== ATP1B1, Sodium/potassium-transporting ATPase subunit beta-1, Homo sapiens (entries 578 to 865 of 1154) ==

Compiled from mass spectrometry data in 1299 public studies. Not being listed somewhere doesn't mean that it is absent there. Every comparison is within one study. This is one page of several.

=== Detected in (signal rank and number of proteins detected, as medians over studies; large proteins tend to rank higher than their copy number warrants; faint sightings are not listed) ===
uterine fluid — rank 1600 of 2400 (1 study)
low-grade serous ovarian cancer cells — rank 1800 of 3400 (1 study)
SUIT-2 cells — rank 1500 of 2300 (2 studies, 1500 to 1600)
skin fibroblasts — rank 2400 of 5700 (3 studies, 1800 to 5500)
PC-3 and PC-3M cells — rank 1600 of 2600 (1 study)
cancer cell lines — rank 2600 of 6600 (1 study)
ChiPS4 cells — rank 2000 of 3900 (1 study)
osteoblasts — rank 2700 of 7100 (1 study)
MDA-MB-231-LM2 cells — rank 2500 of 5600 (1 study)
MUTZ-3 cells — rank 2100 of 4200 (1 study)
podocytes — rank 1800 of 2900 (1 study)
fibroblasts — rank 2500 of 5700 (6 studies, 1100 to 4100)
bronchial epithelial cells (Homo sapiens with Severe acute respiratory syndrome-related coronavirus) — rank 2500 of 5400 (1 study)
JSQ-3 cells — rank 1900 of 3300 (1 study)
bone marrow mesenchymal stem cells — rank 2500 of 5500 (2 studies, 940 to 4100)
SCC13 cells — rank 2200 of 4400 (1 study)
brainstem organoids — rank 1800 of 3000 (1 study)
SK-HEP-1 cells — rank 2000 of 3600 (1 study)
lung microvascular endothelial cells — rank 2300 of 4600 (1 study)
OMM2.5 cells — rank 2000 of 3400 (1 study)
cortical plate — rank 1700 of 2600 (1 study)
D283 Med cells — rank 3300 of 9600 (1 study)
brain microvascular endothelial cells — rank 2500 of 5300 (3 studies, 1200 to 2700)
H4 cells — rank 2400 of 5100 (1 study)
UPMD2 cells — rank 1900 of 3200 (1 study)
brown adipocytes — rank 1900 of 3100 (1 study)
3D bone model — rank 2000 of 3300 (1 study)
CD4+ T cells — rank 3000 of 7700 (2 studies, 2800 to 3300)
synovial fibroblasts — rank 2700 of 6000 (1 study)
1BR3-hTERT cells — rank 3000 of 7400 (1 study)
SiHa cells (Homo sapiens with Human papillomavirus type 16) — rank 2200 of 3900 (1 study)
cardiac fibroblasts — rank 2200 of 3900 (1 study)
A1847 cells — rank 2300 of 4400 (1 study)
coronary artery smooth muscle cells — rank 2100 of 3600 (2 studies, 2000 to 2300)
DKFZ-BT40 cells — rank 2700 of 5600 (1 study)
tonsil — rank 2500 of 5000 (1 study)
HFF-1 cells — rank 2600 of 5400 (3 studies, 2600 to 3200)
diffuse intrinsic pontine glioma cells — rank 2100 of 3300 (1 study)
melanoma tumor — rank 1900 of 2700 (1 study)
K029A cells — rank 2900 of 6300 (1 study)
SQ20B cells — rank 2100 of 3200 (1 study)
N/TERT keratinocytes — rank 2500 of 4700 (1 study)
BJ-5ta cells — rank 2900 of 6400 (1 study)
MEL202 R625G-DEG cells — rank 3300 of 7900 (1 study)
bone marrow plasma cells — rank 2300 of 3900 (1 study)
Hs 578T cells — rank 2800 of 5600 (2 studies, 2500 to 3100)
feces (microbial community with Homo sapiens) — rank 2000 of 3000 (1 study)
SCC61 cells — rank 2100 of 3300 (1 study)
Flp-In 293 cells — rank 3300 of 7700 (1 study)
LNCaP AI cells — rank 3100 of 6700 (1 study)
placental villi (Homo sapiens with Zika virus) — rank 2100 of 3200 (1 study)
RKO cells — rank 3000 of 6100 (6 studies, 1700 to 5100)
osteosarcoma cells — rank 3200 of 7100 (1 study)
KYSE-270 cells — rank 3500 of 8300 (1 study)
germinal vesicle oocytes — rank 3000 of 6000 (1 study)
skin-derived mast cells — rank 2500 of 4100 (1 study)
placental villi — rank 2200 of 3200 (1 study)
dental pulp stem cells — rank 2600 of 4400 (1 study)
SK-MEL-147 cells — rank 3500 of 8000 (1 study)
HFFF-TERT fibroblasts — rank 3300 of 6900 (2 studies, 2600 to 3900)
blood — rank 2300 of 3400 (1 study)
THP-1 cells — rank 3000 of 5900 (7 studies, 2000 to 4300)
CD4+CCR6- T cells — rank 2800 of 5000 (1 study)
vertebra — rank 3000 of 5700 (1 study)
cancer-associated fibroblasts — rank 3300 of 6700 (2 studies, 2600 to 4000)
LUHMES cells — rank 2800 of 4700 (2 studies, 1600 to 3900)
LM2 cells — rank 3500 of 7400 (1 study)
OV81.2 cells — rank 3500 of 7200 (1 study)
NLF cells — rank 2500 of 3600 (1 study)
143B cells — rank 2800 of 4500 (1 study)
AC16 cells (Homo sapiens with Severe acute respiratory syndrome coronavirus 2) — rank 2800 of 4400 (1 study)
leukemic stem/progenitor cells — rank 3700 of 7800 (1 study)
U937 cells — rank 3600 of 7300 (1 study)
dermal lymphatic endothelial cells — rank 2900 of 4600 (1 study)
HFF-1 cells (Homo sapiens with Human betaherpesvirus 5) — rank 3100 of 5100 (1 study)
mesangial cells — rank 3600 of 6800 (1 study)
GSC456 glioblastoma stem cells — rank 3600 of 7000 (1 study)
mobilized peripheral blood CD34+ cells — rank 4000 of 8300 (1 study)
HFFF2 cells — rank 3600 of 6700 (1 study)
MV4-11 cells — rank 4000 of 8100 (2 studies, 3700 to 4200)
NT2-D1 cells — rank 3100 of 4800 (1 study)
intermediate monocytes — rank 2900 of 4100 (1 study)
HFFF-TERT fibroblasts (Homo sapiens with human cytomegalovirus) — rank 3500 of 5800 (1 study)
HFFF-TERT fibroblasts (Homo sapiens with Human betaherpesvirus 5) — rank 3900 of 7000 (2 studies, 3700 to 4000)
mesenchymal stem cells — rank 3700 of 6300 (1 study)
T cells — rank 3400 of 5100 (1 study)
fibroblasts (Homo sapiens with Murine respirovirus) — rank 4100 of 7300 (1 study)
cultured adipocytes — rank 3700 of 6000 (1 study)
cultured breast cell line — rank 4100 of 6900 (1 study)
foreskin fibroblasts — rank 4200 of 7200 (1 study)
HFFF2 cells (Homo sapiens with Human betaherpesvirus 5) — rank 4100 of 6800 (1 study)
fibroblasts (Homo sapiens with Human betaherpesvirus 5) — rank 4100 of 6900 (1 study)
TEX cells — rank 4300 of 6800 (1 study)
Jurkat cells — rank 4500 of 7200 (4 studies, 2500 to 4700)
peripheral blood leukemia cells — rank 4000 of 5800 (1 study)
THP-1 macrophages (Homo sapiens with Vaccinia virus) — rank 4500 of 7200 (1 study)
K562 cells — rank 4300 of 6600 (2 studies, 3900 to 4700)
fibroblasts (Homo sapiens with human cytomegalovirus) — rank 4400 of 6600 (1 study)
T-ALL cells — rank 5000 of 7500 (1 study)
KBM-7 cells — rank 5300 of 7500 (1 study)

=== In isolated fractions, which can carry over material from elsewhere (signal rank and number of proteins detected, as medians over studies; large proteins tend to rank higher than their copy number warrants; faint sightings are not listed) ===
brain white matter, myelin — rank 8 of 4600 (1 study)
prefrontal cortex, large extracellular vesicles — rank 6 of 1100 (1 study)
brain, extracellular vesicles — rank 10 of 2400 (2 studies, 7 to 12)
SH-SY5Y cells, cell surface — rank 10 of 2300 (1 study)
T128 cells, cell surface — rank 13 of 2800 (1 study)
SK-N-BE(2)-C cells, plasma membrane — rank 31 of 4900 (1 study)
kidney tubulointerstitium, cellular fraction — rank 21 of 2000 (1 study)
hippocampus, RIPA buffer extract — rank 32 of 4200 (1 study)
prefrontal cortex, small extracellular vesicles — rank 14 of 510 (1 study)
ARH-77 cells, cell surface — rank 31 of 2500 (1 study)
cerebral cortex, synaptoneurosomes — rank 53 of 5400 (1 study)
EBV B lymphoblastoid cells, cell surface — rank 38 of 2700 (1 study)
glomerulus, cellular fraction — rank 41 of 2300 (1 study)
PANC-1 cells, cell surface — rank 34 of 1400 (1 study)
ARPE-19 cells, early endosomes — rank 46 of 2600 (1 study)
NBL-S cells, plasma membrane — rank 64 of 4800 (1 study)
HaCaT cells, cell surface — rank 31 of 1100 (1 study)
white matter, extracellular vesicles — rank 59 of 3500 (1 study)
middle frontal gyrus, membranes — rank 41 of 1700 (1 study)
BJAB cells, cell surface — rank 33 of 940 (1 study)
neuroblastoma xenograft, plasma membrane — rank 75 of 4300 (1 study)
MDA-MB-231 cells, cell surface — rank 22 of 310 (2 studies, 20 to 25)
substantia nigra, neuromelanin granules — rank 60 of 1800 (1 study)
retina, RIPA buffer extract — rank 99 of 4600 (1 study)
N/TERT keratinocytes, cell surface — rank 80 of 2800 (1 study)
ARPE-19 cells, extracellular vesicles — rank 65 of 1700 (1 study)
frontal cortex, aggregate-depleted supernatant — rank 63 of 1500 (1 study)
THP-1 cells, cell surface — rank 38 of 540 (1 study)
frontal cortex, extracellular matrix — rank 54 of 900 (1 study)
spinal cord, synaptoneurosomes — rank 140 of 5500 (1 study)
U2OS cells, mitochondrial membranes — rank 120 of 3600 (1 study)
COLO 205 cells, extracellular vesicles — rank 90 of 2100 (1 study)
HF-TERT fibroblasts, cell surface (Homo sapiens with human cytomegalovirus) — rank 82 of 1700 (1 study)
OVCAR-8 cells, cell surface — rank 73 of 1300 (1 study)
HFFF-TERT fibroblasts, cell surface — rank 87 of 1900 (2 studies, 82 to 92)
A549 cells, early endosomes (Homo sapiens with Influenza A virus) — rank 180 of 7400 (1 study)
myeloma plasma cells, cell surface — rank 96 of 2000 (1 study)
SK-OV-3 cells, extracellular vesicles — rank 73 of 1200 (1 study)
angular gyrus, sarkosyl-insoluble fraction — rank 190 of 7500 (1 study)
PC-3 cells, extracellular vesicles — rank 63 of 830 (2 studies, 52 to 74)
virions (Zaire ebolavirus with Homo sapiens) — rank 130 of 3300 (1 study)
MIA PaCa-2 cells, cell surface — rank 82 of 1300 (1 study)
Caco-2 cells, membranes — rank 120 of 2600 (1 study)
ARPE-19 cells, late endosomes — rank 110 of 2400 (1 study)
appendix, lysosome-enriched fraction — rank 110 of 2100 (1 study)
kidney organoids, cell surface — rank 43 of 350 (1 study)
HT-29 cells, extracellular vesicles — rank 120 of 2300 (1 study)
plasma cells, cell surface — rank 160 of 3500 (1 study)
substantia nigra, synaptosomes — rank 85 of 1100 (1 study)
A549 cells, late endosomes (Homo sapiens with Influenza A virus) — rank 230 of 7200 (1 study)
angular gyrus, Sarkosyl-soluble fraction — rank 180 of 4000 (1 study)
MDA-MB-231 cells, extracellular vesicles — rank 120 of 1800 (7 studies, 46 to 250)
parietal cortex, extracellular matrix — rank 69 of 590 (1 study)
cerebral cortex, microvessels — rank 230 of 6100 (1 study)
lung, extracellular vesicles — rank 120 of 1800 (1 study)
frontal cortex, high-speed pellet — rank 98 of 1100 (1 study)
NB-EBC1 cells, plasma membrane — rank 220 of 5000 (1 study)
IMR-5 cells, plasma membrane — rank 210 of 4500 (1 study)
DOK cells, migrasomes — rank 150 of 2300 (1 study)
glioma cells, extracellular vesicles — rank 100 of 980 (1 study)
glioblastoma cells, mitochondria-associated membranes — rank 280 of 7500 (1 study)
H1299 cells, extracellular vesicles — rank 81 of 640 (1 study)
KM12L4a cells, culture medium — rank 170 of 2700 (1 study)
LAPC-4 cells, extracellular vesicles — rank 250 of 5600 (1 study)
brain, extracellular matrix — rank 120 of 1200 (1 study)
PANC-1 cells, extracellular vesicles — rank 180 of 2500 (1 study)
cerebral organoids, extracellular vesicles — rank 130 of 1300 (1 study)
bronchial epithelial cells, mucus — rank 230 of 4000 (1 study)
cingulate gyrus, sarkosyl-insoluble fraction — rank 120 of 1100 (1 study)
subventricular zone, extracellular matrix — rank 99 of 700 (1 study)
Caco-2 cells, extracellular vesicles — rank 160 of 1700 (1 study)
CD138+ myeloma plasma cells, cell surface — rank 70 of 330 (1 study)
retinal pigment epithelium, mitochondria-enriched fraction — rank 260 of 4100 (1 study)
spinal cord, insoluble fraction — rank 110 of 690 (1 study)
SK-BR-3 cells, membranes — rank 210 of 2500 (1 study)
pancreatic cancer cell lines, cell surface — rank 260 of 3600 (1 study)
cardiac progenitor cells, extracellular vesicles — rank 130 of 880 (1 study)
SHEP21N cells, membranes — rank 260 of 3200 (1 study)
SH-SY5Y cells, extracellular neuromelanin-like granules — rank 200 of 1900 (1 study)
P493-6 cells, membranes — rank 240 of 2700 (1 study)
brain, sarkosyl-insoluble fraction — rank 230 of 2500 (1 study)
MCF7 cells, extracellular vesicles — rank 180 of 1500 (4 studies, 96 to 630)
pancreatic stellate cells, cell surface — rank 200 of 1800 (1 study)
myoblasts, membranes — rank 270 of 3000 (1 study)
metastatic melanoma tissue, extracellular vesicles — rank 380 of 6000 (1 study)
lens, urea-insoluble fraction — rank 100 of 400 (1 study)
frontal cortex, sarkosyl-insoluble fraction — rank 250 of 2100 (1 study)
substantia nigra pars compacta, neuromelanin granules — rank 190 of 1200 (1 study)
HIPEC cells, extracellular vesicles — rank 260 of 2200 (1 study)
urine, extracellular vesicles — rank 230 of 1700 (7 studies, 150 to 450)
HEK293T cells, lysosomes — rank 290 of 2600 (1 study)
HCT116 cells, membranes — rank 330 of 3100 (2 studies, 180 to 470)
cerebral cortex, sarkosyl-insoluble fraction — rank 250 of 1800 (1 study)
HEK293 cells, mitochondria — rank 420 of 5200 (4 studies, 190 to 960)
HEK293T cells, extracellular vesicles — rank 350 of 3400 (2 studies, 310 to 390)
NCI-H358 cells in decellularized lung scaffold, extracellular matrix extract (Homo sapiens with Rattus norvegicus) — rank 330 of 3000 (1 study)
ascites, extracellular vesicles — rank 330 of 2900 (1 study)
brain microvessels, microvessels — rank 250 of 1600 (1 study)
MCF10A cells, extracellular vesicles — rank 180 of 820 (4 studies, 130 to 220)
NGP cells, plasma membrane — rank 460 of 5500 (1 study)
pancreatic cancer cell lines, nucleus — rank 340 of 2800 (1 study)
PNT2 cells, membranes — rank 350 of 3000 (1 study)
HIPEC cells, extracellular vesicles (Homo sapiens with Human betaherpesvirus 5) — rank 310 of 2300 (1 study)
NLF cells, plasma membrane — rank 430 of 4300 (1 study)
cerebrospinal fluid, extracellular vesicles — rank 190 of 880 (2 studies, 83 to 300)
trophectoderm stem cells, extracellular vesicles — rank 330 of 2300 (1 study)
AGS cells, extracellular vesicles — rank 260 of 1400 (1 study)
MIHA cells, extracellular vesicles — rank 300 of 1800 (1 study)
nasal epithelial cells, mucus — rank 450 of 4000 (1 study)
AGS cells, extracellular vesicles (Homo sapiens with Helicobacter pylori) — rank 280 of 1600 (1 study)
gastric mucus, mucus — rank 220 of 970 (1 study)
SH-SY5Y cells, plasma membrane — rank 500 of 4600 (1 study)
fetal cortex cerebroids, insoluble extracellular matrix fraction — rank 370 of 2500 (1 study)
U2OS cells, mitochondria-enriched membranes — rank 460 of 3900 (1 study)
pancreatic cancer cell lines, culture medium — rank 310 of 1800 (1 study)
Brodmann area 39 cortex, sarkosyl-insoluble fraction — rank 260 of 1200 (1 study)
rhabdomyosarcoma cells, membranes — rank 500 of 4500 (1 study)
amniotic fluid, extracellular vesicles — rank 450 of 3400 (3 studies, 300 to 880)
liver, microsomes — rank 490 of 3800 (1 study)
SEM cells, cell surface — rank 390 of 2400 (1 study)
HCT116 cells, extracellular vesicles — rank 350 of 1800 (1 study)
SK-N-AS cells, plasma membrane — rank 540 of 4400 (1 study)
MRC-5 cells, membranes — rank 440 of 2800 (1 study)
brain microvascular endothelial cells, extracellular vesicles — rank 330 of 1500 (1 study)
liver, low-speed pellet — rank 510 of 3600 (1 study)
SUP-B15 cells, cell surface — rank 410 of 2300 (1 study)
induced pluripotent stem cells, mitochondria-enriched membranes — rank 500 of 3300 (1 study)
RPMI 8226 cells, cell surface — rank 470 of 2900 (2 studies, 460 to 480)
Huh7 cells, cytoplasm — rank 670 of 5700 (1 study)
retina, lysis buffer extract — rank 590 of 4400 (1 study)
BEAS-2B cells, cytoplasm — rank 560 of 3800 (1 study)
cerebral cortex, insoluble fraction — rank 310 of 1200 (1 study)
MDA-MB-468 cells, culture medium — rank 450 of 2400 (1 study)
kidney tubulointerstitium, extracellular matrix-enriched fraction — rank 360 of 1500 (1 study)
lung, soluble fraction — rank 440 of 2300 (1 study)
MDA-MB-231 cells, membranes — rank 620 of 4300 (1 study)
MDA-MB-231 cells, mitochondria — rank 440 of 2100 (1 study)
SW480 cells, extracellular vesicles — rank 390 of 1600 (2 studies, 350 to 440)
carotid atherosclerotic plaque, extracellular vesicles — rank 320 of 1100 (1 study)
iPSC-derived cortical neurons, insoluble fraction — rank 560 of 3200 (1 study)
LNCaP cells, extracellular vesicles — rank 620 of 3800 (1 study)
MCF7 cells, membrane and organelle fraction — rank 420 of 1800 (1 study)
L363 cells, cell surface — rank 550 of 3000 (1 study)
16HBE14o- cells, microvesicles (Homo sapiens with Mycobacteroides abscessus) — rank 690 of 4500 (1 study)
brain microvascular endothelial cells, extracellular vesicles (Homo sapiens with Escherichia coli) — rank 360 of 1200 (1 study)
MDA-MB-231 cells, nucleus — rank 700 of 4600 (1 study)
vascular smooth muscle cells, extracellular vesicles — rank 660 of 3900 (1 study)
REH cells, cell surface — rank 520 of 2300 (1 study)
RS4;11 cells, cell surface — rank 560 of 2600 (1 study)
cerebrospinal fluid, bead-enriched fraction — rank 420 of 1500 (1 study)
MM.1S cells, cell surface — rank 590 of 2900 (1 study)
NCI-H358 tumoroids, extracellular matrix extract — rank 560 of 2500 (1 study)
SH-SY5Y cells, mitochondria — rank 610 of 3000 (1 study)
virions (Human betaherpesvirus 5 with Homo sapiens) — rank 630 of 2800 (1 study)
skin, amyloid fibril extract — rank 520 of 1900 (1 study)
iPSC-derived motor neurons, synaptosomes — rank 710 of 3300 (1 study)
HEK293 cells, exported nanoparticle-condensate complexes — rank 630 of 2500 (1 study)
HEK293T cells, mitochondria — rank 670 of 2900 (1 study)
Caco-2 cells, culture medium — rank 560 of 2000 (1 study)
16HBE14o- cells, microvesicles — rank 790 of 3800 (1 study)
iPSC-derived astrocytes, extracellular vesicles — rank 830 of 3600 (1 study)
HCT116 cells, nucleus — rank 960 of 4700 (1 study)
hippocampus, lysis buffer extract — rank 940 of 4300 (1 study)
kidney organoids, cellular fraction — rank 1000 of 4100 (1 study)
colorectal cancer organoids, culture medium — rank 980 of 3700 (1 study)
fibroblasts, mitochondria-enriched membranes — rank 910 of 3100 (1 study)
iPSC-derived astrocytes, extracellular vesicles (Homo sapiens with JC polyomavirus) — rank 1000 of 3600 (1 study)
kidney organoids, extracellular matrix — rank 1000 of 3500 (1 study)
IMR-90 cells, soluble fraction — rank 1600 of 7100 (1 study)
MDA-MB-231 cells, cytosol — rank 1200 of 4200 (1 study)
fibroblasts, organelles — rank 1900 of 6700 (1 study)

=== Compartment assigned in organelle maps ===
plasma membrane — U2OS cells, Flp-In 293 cells, MRC-5 cells, fibroblasts, HFFF2 cells, HCC827 cells, NCI-H322 cells, U251 cells, HEK293 cells, SGBS preadipocytes, iNeurons, CFBE41o- cells, A549 cells

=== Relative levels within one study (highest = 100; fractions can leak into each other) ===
biliary tract cancer cell lines 100, prostate cancer cell lines 100, upper aerodigestive tract cancer cell lines 91, kidney cancer cell lines 90, down to haematopoietic and lymphoid cancer cell lines 9
HBMEC/ciB cells plasma membrane 100, hCMEC/D3 cells plasma membrane 61, HBMEC/ciB cells crude membranes 47, hCMEC/D3 cells crude membranes 33
HCC1937 cells 100, HCC70 cells 87, SK-BR-3 cells 81, HCC1954 cells 58, down to BT-549 cells 28
HCC1143 cells 100, SUM149PT cells 83, BT-20 cells 69, HCC38 cells 63, down to MDA-MB-157 cells 21
MDA-MB-468 cells 100, MDA-MB-231 cells 98, HCC1937 cells 83, HCC2157 cells 60, down to BT-549 cells 28
cortical neurons 100, neural progenitor cells 2, induced pluripotent stem cells 1
hepatocytes 100, Kupffer cells 19, liver sinusoidal endothelial cells 13, hepatic stellate cells 6
induced pluripotent stem cells 100, embryoid bodies 88, foreskin fibroblasts 49
HT-29 cells 100, induced pluripotent stem cells 38, RKO cells 25
embryoid bodies 100, embryonic stem cells 76, foreskin fibroblasts 48
EBV B lymphoblastoid cells cell surface 100, SEM cells cell surface 7, SUP-B15 cells cell surface 6, REH cells cell surface 5, down to TOM-1 cells cell surface 1
SK-MEL-1 cells 100, A375 cells 37, RPMI-7951 cells 30, G-361 cells 5, down to SK-MEL-3 cells 3
TALL-104 cells 100, CCRF-SB cells 79, COG-LL-356h cells 67, CCRF-HSB-2 cells 32, down to NALM-6 cells 2
COR-L24 cells 100, SU.86.86 cells 86, TT cells 63, KYSE-270 cells 5
NUGC cells 100, MKN cells 38
CAL-33 cells 100, HEK293T cells 17, SK-N-AS cells 9, Jurkat cells 3